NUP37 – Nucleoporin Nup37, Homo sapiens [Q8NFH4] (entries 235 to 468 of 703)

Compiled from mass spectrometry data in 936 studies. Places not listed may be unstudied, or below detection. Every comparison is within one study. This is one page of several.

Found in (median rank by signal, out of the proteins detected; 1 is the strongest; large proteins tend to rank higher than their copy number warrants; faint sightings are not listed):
- colon organoids [rank 2400 of 7500 (1 study)]
- iPSC-derived neuronal cells [rank 2500 of 7600 (1 study)]
- brain microvascular endothelial cells [rank 2000 of 4900 (5 studies, 1500 to 2000)]
- exocrine pancreas parenchyma [rank 2200 of 5900 (1 study)]
- prostate tumor orthograft (Homo sapiens with Mus musculus) [rank 1500 of 3000 (1 study)]
- DKFZ-BT66 cells [rank 2100 of 5700 (1 study)]
- NCI-H660 cells [rank 2800 of 9500 (1 study)]
- HaCaT cells [rank 2000 of 4900 (6 studies, 910 to 2200)]
- UT-7 cells [rank 2200 of 5900 (1 study)]
- T cells [rank 1800 of 4000 (5 studies, 1300 to 2300)]
- CD4+CCR6+ T cells [rank 2000 of 5000 (1 study)]
- CCRF-CEM cells [rank 1700 of 3600 (1 study)]
- LNCaP cells [rank 2200 of 6000 (7 studies, 1400 to 2700)]
- Ishikawa cells [rank 2100 of 5400 (2 studies, 2000 to 2200)]
- HMEC-1 cells [rank 1700 of 3300 (1 study)]
- 143B cells [rank 1900 of 4500 (1 study)]
- NCI-H292 cells [rank 2200 of 6000 (1 study)]
- iPSC-derived cardiac cells [rank 2400 of 6800 (1 study)]
- HPAC cells [rank 2300 of 6100 (1 study)]
- A549 cells (Homo sapiens with Severe acute respiratory syndrome coronavirus 2) [rank 1700 of 3600 (3 studies, 1700 to 2200)]
- coronary artery endothelial cells [rank 2000 of 4700 (3 studies, 1900 to 2800)]
- HMC3 cells [rank 2600 of 8100 (2 studies, 1800 to 3400)]
- Huh7 cells (Homo sapiens with MERS coronavirus) [rank 2400 of 6900 (1 study)]
- RKO cells [rank 2200 of 5600 (8 studies, middle half 1700 to 2400)]
- AC16 cells [rank 2300 of 6500 (2 studies, 2100 to 2600)]
- CD4+ CAR-T cells [rank 2100 of 5100 (1 study)]
- A375R cells [rank 2200 of 5600 (1 study)]
- HaCaT cells (Homo sapiens with Human alphaherpesvirus 1) [rank 2200 of 5800 (1 study)]
- THP-1 cells (Homo sapiens with Semliki Forest virus) [rank 2000 of 4900 (1 study)]
- HMy2.C1R cells [rank 2600 of 7700 (1 study)]
- AsPC-1 cells [rank 2100 of 5300 (2 studies, 1800 to 2400)]
- Huh7 cells (Homo sapiens with SARS coronavirus) [rank 2400 of 6500 (1 study)]
- placenta barrier model [rank 2500 of 7000 (1 study)]
- MCF-7 cells [rank 2300 of 6100 (22 studies, middle half 1800 to 2700)]
- 451Lu cells [rank 1900 of 4000 (1 study)]
- A549-hACE2 cells (Homo sapiens with Severe acute respiratory syndrome coronavirus 2) [rank 2400 of 6700 (1 study)]
- A-498 cells [rank 2200 of 5300 (2 studies, 1500 to 2800)]
- CD8+ T cells [rank 1600 of 2900 (1 study)]
- iPSC-derived astrocytes [rank 2400 of 6800 (4 studies, 2000 to 3600)]
- cultured cancer cells [rank 2700 of 8300 (1 study)]
- SIG-M5 cells [rank 2300 of 5800 (1 study)]
- MOLT-16 cells [rank 1700 of 3400 (1 study)]
- A375 cells [rank 2300 of 6000 (13 studies, middle half 1800 to 2600)]
- Mast97 cells [rank 2800 of 8700 (1 study)]
- AGS cells [rank 2200 of 5300 (3 studies, 2000 to 2400)]
- LNCaP AI cells [rank 2400 of 6700 (1 study)]
- MCF7 and T47D cells [rank 2600 of 7400 (1 study)]
- mammary epithelial and breast cancer cell lines [rank 2000 of 4300 (1 study)]
- ALL-SIL cells [rank 1700 of 3300 (1 study)]
- testis [rank 2300 of 5700 (1 study)]
- MV4-11 cells [rank 2400 of 6300 (6 studies, 1500 to 2800)]
- BT-474 cells [rank 2300 of 5800 (4 studies, 1300 to 2700)]
- NCH82 cells [rank 1500 of 2600 (1 study)]
- SK-N-BE(2) cells (Homo sapiens with Human alphaherpesvirus 3) [rank 2300 of 5600 (1 study)]
- BT-20 cells [rank 2700 of 8100 (1 study)]
- OCI-AML2 cells [rank 2200 of 5200 (2 studies, 1700 to 2700)]
- A549-hACE2 cells [rank 2500 of 6700 (1 study)]
- SK-N-BE(2) cells [rank 2300 of 5600 (1 study)]
- RPTEC/TERT1 cells [rank 1800 of 3300 (2 studies, 1700 to 1800)]
- MDA-MB-231 cells [rank 2200 of 5000 (28 studies, middle half 1700 to 2500)]
- Hs 578T cells [rank 2300 of 5600 (2 studies, 1900 to 2600)]
- 786-O cells [rank 1400 of 2200 (1 study)]
- NB1 cells [rank 2800 of 8300 (2 studies, 2600 to 3000)]
- KARPAS-45 cells [rank 1800 of 3400 (1 study)]
- CD4+ T cells [rank 2700 of 7700 (2 studies, 2200 to 3200)]
- Hs 766T cells [rank 1600 of 2700 (1 study)]
- H4 neuroglioma cells [rank 1800 of 3500 (1 study)]
- A549 cells (Homo sapiens with Influenza B virus) [rank 2200 of 5300 (1 study)]
- bone marrow mesenchymal stem cells [rank 2300 of 5500 (2 studies, 2000 to 2600)]
- iPSC-derived cardiomyocytes [rank 2400 of 6200 (5 studies, 1500 to 3000)]
- CuFi-5 cells [rank 1900 of 3700 (1 study)]
- cancer cell lines [rank 2600 of 6900 (2 studies, 1500 to 3600)]
- luminal progenitor cells [rank 2400 of 5800 (1 study)]
- skeletal muscle myotubes [rank 1800 of 3300 (1 study)]
- U937 cells [rank 2400 of 5800 (5 studies, 2200 to 3300)]
- IMR-90 cells [rank 2700 of 7500 (1 study)]
- mammary xenograft tumor (Homo sapiens with Mus musculus) [rank 2800 of 8100 (1 study)]
- pancreatic duct-like organoids [rank 2200 of 5200 (2 studies, 2100 to 2400)]
- pancreatic tumor [rank 2800 of 8200 (2 studies, 2800 to 2900)]
- LX-2 cells [rank 2700 of 7300 (2 studies, 2500 to 2800)]
- blastocyst [rank 2400 of 5800 (1 study)]
- gastric cancer cell lines [rank 2700 of 7500 (1 study)]
- HPDE cells [rank 1600 of 2500 (1 study)]
- AMO-1 cells [rank 2300 of 5300 (1 study)]
- SQ20B cells [rank 1800 of 3200 (1 study)]
- NCI-H2030 cells [rank 2400 of 5600 (2 studies, 1900 to 2800)]
- HPAF-II cells [rank 1900 of 3800 (2 studies, 1700 to 2200)]
- DLD-1 cells [rank 1900 of 3800 (9 studies, middle half 1500 to 2300)]
- Caki-2 cells [rank 1800 of 3300 (1 study)]
- MelJuSo cells [rank 2200 of 5000 (2 studies, 2100 to 2300)]
- fibroblasts (Homo sapiens with human cytomegalovirus) [rank 2600 of 6600 (1 study)]
- MAST109 cells [rank 2900 of 8700 (1 study)]
- RS4;11 cells [rank 2400 of 5800 (1 study)]
- Caco-2 cells (Homo sapiens with Severe acute respiratory syndrome coronavirus 2) [rank 2300 of 5100 (4 studies, 1400 to 3200)]
- coronary artery smooth muscle cells [rank 2000 of 3800 (1 study)]
- aortic smooth muscle cells [rank 2300 of 5300 (1 study)]
- patient-derived glioblastoma cells [rank 2000 of 4100 (1 study)]
- SUM159PT cells [rank 2400 of 5600 (5 studies, 2100 to 3400)]
- liver metastasis [rank 2700 of 7000 (1 study)]
- iPSC-derived midbrain dopaminergic neurons [rank 2600 of 6800 (2 studies, 2100 to 3200)]
- dermal microvascular endothelial cells [rank 2600 of 6700 (2 studies, 2400 to 2900)]
- granulosa cells [rank 2300 of 5200 (2 studies, 2100 to 2500)]
- 2-cell embryo [rank 2500 of 6100 (1 study)]
- EOL-1 cells [rank 2500 of 5900 (1 study)]
- LS180 cells [rank 3300 of 11000 (1 study)]
- SK-MEL-28 cells [rank 2700 of 7000 (2 studies, 2200 to 3200)]
- QBI-293 cells [rank 2700 of 7000 (1 study)]
- BT-549 cells [rank 2700 of 7000 (3 studies, 1300 to 3100)]
- H1688 cells [rank 1500 of 2200 (1 study)]
- medulloblastoma tumor [rank 3000 of 8300 (1 study)]
- HGEK-16 gingival keratinocytes (Homo sapiens with Aggregatibacter aphrophilus) [rank 1900 of 3300 (1 study)]
- OMM2.3 cells [rank 1900 of 3300 (1 study)]
- thymus [rank 1800 of 3100 (1 study)]
- iPSC-derived myoblasts [rank 2500 of 5700 (1 study)]
- gingival fibroblasts (Homo sapiens with Human alphaherpesvirus 1) [rank 2400 of 5200 (1 study)]
- ARPE-19 cells [rank 2700 of 6600 (2 studies, 2400 to 2900)]
- A549-ACE2 cells [rank 2500 of 5700 (3 studies, 1900 to 2700)]
- HUVEC [rank 2600 of 6500 (5 studies, 1800 to 3000)]
- intestine [rank 1700 of 2600 (1 study)]
- SD-1 cells [rank 2500 of 5700 (1 study)]
- ML-2 cells [rank 2500 of 5800 (1 study)]
- glioblastoma stem cells [rank 1800 of 2900 (2 studies, 1300 to 2300)]
- SNU-387 cells [rank 2600 of 6300 (2 studies, 2300 to 2900)]
- RPE1 cells [rank 2200 of 4600 (3 studies, 1700 to 2200)]
- PLB-985 cells [rank 2500 of 5900 (1 study)]
- ME-1 cells [rank 2500 of 5800 (1 study)]
- dermal fibroblasts [rank 2500 of 5800 (6 studies, 1900 to 3300)]
- chronic lymphocytic leukemia cells [rank 2000 of 3800 (3 studies, 1100 to 2400)]
- THP-1 macrophages [rank 2400 of 5200 (6 studies, 2100 to 3100)]
- A549-ACE2 cells (Homo sapiens with Severe acute respiratory syndrome coronavirus 2) [rank 2500 of 5700 (3 studies, 2000 to 2600)]
- MM.1S cells [rank 2500 of 5600 (8 studies, middle half 2300 to 2900)]
- SK-BR-3 cells [rank 2500 of 5600 (1 study)]
- H9 embryonic stem cells [rank 2200 of 4600 (1 study)]
- D283 Med cells [rank 3300 of 9600 (1 study)]
- KBM-7 cells [rank 2900 of 7500 (1 study)]
- skin mast cells [rank 1800 of 2900 (1 study)]
- ovarian tumor [rank 2900 of 7300 (3 studies, 2600 to 3000)]
- adipose tissue mast cells [rank 1800 of 3000 (1 study)]
- activated CD4+ T cells [rank 2000 of 3400 (1 study)]
- THP-1 macrophages (Homo sapiens with Vaccinia virus) [rank 2900 of 7200 (1 study)]
- medulloblastoma [rank 3000 of 7700 (2 studies, 2900 to 3000)]
- skin organoid epidermis [rank 2800 of 7100 (1 study)]
- skin fibroblasts [rank 2300 of 4500 (6 studies, 1400 to 3400)]
- KG-1 cells [rank 2600 of 6000 (1 study)]
- OKF6/TERT1 cells [rank 2200 of 4100 (1 study)]
- MRC-5 cells [rank 2300 of 4700 (2 studies, 1400 to 3300)]
- adipose-derived stem cells [rank 1900 of 3100 (1 study)]
- skin tumor [rank 2700 of 6500 (1 study)]
- Capan-2 cells [rank 2400 of 4900 (1 study)]
- SK-MEL-239 cells [rank 2300 of 4700 (1 study)]
- endothelial cells [rank 2200 of 4300 (1 study)]
- kidney organoids [rank 2200 of 4200 (1 study)]
- ChiPS4 cells [rank 2100 of 3900 (1 study)]
- melanoma [rank 2900 of 7300 (3 studies, 1900 to 4200)]
- SKM-1 cells [rank 2600 of 6000 (1 study)]
- HGEK-16 gingival keratinocytes (Homo sapiens with Aggregatibacter aphrophilus with Aggregatibacter actinomycetemcomitans) [rank 2000 of 3300 (1 study)]
- placental villi (Homo sapiens with Zika virus) [rank 1900 of 3200 (1 study)]
- SU.86.86 cells [rank 3100 of 7900 (1 study)]
- GSC456 glioblastoma stem cells [rank 2900 of 7000 (1 study)]
- PNT1A cells [rank 2500 of 5300 (1 study)]
- induced hepatocytes [rank 2600 of 5900 (1 study)]
- colorectal tumor [rank 3400 of 10000 (1 study)]
- PL-21 cells [rank 2600 of 5700 (1 study)]
- SCC-25 cells [rank 2000 of 3300 (1 study)]
- MUTZ-3 cells [rank 2200 of 4200 (1 study)]
- glioma stem cells [rank 3200 of 8500 (2 studies, 2600 to 3800)]
- U251 cells [rank 2600 of 5400 (3 studies, 1900 to 2800)]
- HSB-2 cells [rank 2000 of 3300 (1 study)]
- KG-1a cells [rank 2700 of 6000 (1 study)]
- memory T cells [rank 2600 of 5500 (1 study)]
- MDA-MB-468 cells [rank 2600 of 5600 (5 studies, 2000 to 2800)]
- H4 cells [rank 2500 of 5100 (1 study)]
- urothelial cells [rank 3000 of 7500 (1 study)]
- neuroblastoma cells [rank 2200 of 3800 (1 study)]
- HCCLM3 cells [rank 2700 of 5800 (1 study)]
- NCI-H1650 cells [rank 2000 of 3300 (1 study)]
- jejunal enteroids [rank 2900 of 6700 (1 study)]
- liver sinusoidal endothelial cells [rank 2900 of 6800 (1 study)]
- KM12 cells [rank 2600 of 5500 (2 studies, 2300 to 2900)]
- Huh-7 Lunet cells [rank 1800 of 2700 (1 study)]
- KCNR cells [rank 3300 of 8700 (1 study)]
- urothelial cells (Homo sapiens with BK polyomavirus) [rank 3100 of 7500 (1 study)]
- osteoblasts [rank 3000 of 7100 (1 study)]
- meibomian gland carcinoma cells [rank 2200 of 3800 (1 study)]
- SET-2 cells [rank 2700 of 5900 (1 study)]
- HGEK-16 gingival keratinocytes (Homo sapiens with Aggregatibacter actinomycetemcomitans) [rank 2000 of 3300 (1 study)]
- naive T cells [rank 2600 of 5400 (1 study)]
- internal thoracic artery endothelial cells [rank 1900 of 3000 (1 study)]
- amniotic fluid cells [rank 1800 of 2700 (1 study)]
- CHLA-266 cells [rank 1900 of 2700 (1 study)]
- retinal pigment epithelium [rank 3000 of 7100 (1 study)]
- HEL92.1.7 cells [rank 2700 of 5800 (1 study)]
- A549-ACE2 cells (Homo sapiens with Severe acute respiratory syndrome-related coronavirus) [rank 2700 of 5700 (1 study)]
- placental villi [rank 2000 of 3200 (1 study)]
- LGG275 astrocytoma cells [rank 2600 of 5300 (1 study)]
- neuroepithelial stem cells [rank 2000 of 3200 (1 study)]
- OMM2.5 cells [rank 2100 of 3400 (1 study)]
- pancreatic neuroendocrine neoplasm [rank 3000 of 7000 (1 study)]
- pancreatic cancer cells [rank 2800 of 6300 (3 studies, 2200 to 4200)]
- lung [rank 3600 of 9800 (2 studies, 3200 to 3900)]
- HGEK-16 gingival keratinocytes [rank 2000 of 3100 (1 study)]
- keratinocytes [rank 2300 of 4100 (4 studies, 2200 to 2500)]
- OCI-AML5 cells [rank 2800 of 5900 (1 study)]
- T2 cells [rank 2500 of 4700 (1 study)]
- kidney tubular epithelial cells [rank 3500 of 9200 (1 study)]
- brain endothelial cells [rank 3400 of 8500 (1 study)]
- 2102Ep cells [rank 2100 of 3200 (1 study)]
- neutrophils [rank 2300 of 3900 (2 studies, 1400 to 3200)]
- patient-derived tumoroids [rank 3000 of 6600 (1 study)]
- iPSC-derived retinal pigment epithelium [rank 3200 of 7600 (1 study)]
- BeWo b30 cells [rank 2300 of 4000 (1 study)]
- urinary bladder [rank 2500 of 4600 (1 study)]
- pleura [rank 2700 of 5500 (1 study)]
- NB4 cells [rank 2600 of 4900 (2 studies)]
- myotubes [rank 2600 of 4800 (1 study)]
- pancreas [rank 2900 of 6300 (2 studies, 2500 to 3300)]
- lentoid bodies [rank 3500 of 8700 (1 study)]
- HFFF-TERT fibroblasts (Homo sapiens with Human betaherpesvirus 5) [rank 3300 of 7800 (1 study)]
- MM6 cells [rank 2900 of 5900 (1 study)]
- astrocytes [rank 2600 of 4800 (2 studies, 2400 to 2700)]
- limbal epithelial stem cells [rank 2400 of 4100 (1 study)]
- fibroblasts (Homo sapiens with Murine respirovirus) [rank 3200 of 7300 (1 study)]
- dentate gyrus [rank 2600 of 4900 (1 study)]
- tumor pericytes [rank 2800 of 5600 (1 study)]
- IMR-32 cells [rank 2100 of 3200 (1 study)]
- SiHa cells (Homo sapiens with Human papillomavirus type 16) [rank 2400 of 3900 (1 study)]
- Mono-Mac-6 cells [rank 2900 of 6000 (1 study)]
- double-positive cells [rank 2900 of 5800 (1 study)]
- neurons [rank 2900 of 5800 (1 study)]
- Huh7 xenograft tumor (Homo sapiens with Mus musculus) [rank 2500 of 4400 (1 study)]
- olfactory neuroepithelial cells [rank 2000 of 2900 (1 study)]
- A549 cells (Homo sapiens with Simian adenovirus Y25 with Severe acute respiratory syndrome coronavirus 2) [rank 3000 of 6400 (1 study)]
- WaGa cells (Homo sapiens with Merkel cell polyomavirus) [rank 2500 of 4200 (1 study)]
- kidney [rank 3000 of 6400 (1 study)]